== PBANKA_1426900 ATP-dependent RNA helicase DBP1, putative in Plasmodium berghei ==

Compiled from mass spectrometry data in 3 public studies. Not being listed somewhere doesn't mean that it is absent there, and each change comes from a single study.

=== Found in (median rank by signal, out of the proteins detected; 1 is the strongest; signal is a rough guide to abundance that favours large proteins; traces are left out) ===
zygotes | #110 of 1200 (1 study)
schizonts | #730 of 1800 (1 study)
salivary gland (Anopheles gambiae with Plasmodium berghei) | #2100 of 3000 (1 study)